# CAPG – Capping actin protein, gelsolin like, Gallus gallus

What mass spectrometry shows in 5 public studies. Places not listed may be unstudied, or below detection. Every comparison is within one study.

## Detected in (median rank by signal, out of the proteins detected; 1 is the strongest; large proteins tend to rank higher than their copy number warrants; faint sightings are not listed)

- embryonic fibroblasts; rank 550 of 2300 (1 study)
- bursa of Fabricius (Gallus gallus with Reticuloendotheliosis virus); rank 1200 of 5600 (1 study)
- DT40 cells; rank 2500 of 4100 (1 study)
- liver; rank 3000 of 5300 (1 study)
- chondrogenic micromass culture; rank 3200 of 5900 (1 study)

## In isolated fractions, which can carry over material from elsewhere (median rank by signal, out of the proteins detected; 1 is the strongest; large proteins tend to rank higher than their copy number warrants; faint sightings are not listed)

- DT40 cells, chromatin; rank 730 of 4200 (1 study)

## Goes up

- chondrogenic micromass cultures from chicken embryonic limb bud chondroprogenitor cells; day 15 vs day 1 of chondrogenic culture: 6.3× (n=3)
- chondrogenic micromass cultures from chicken embryonic limb bud chondroprogenitor cells; day 6 vs day 1 of chondrogenic culture: 2.9× (n=3)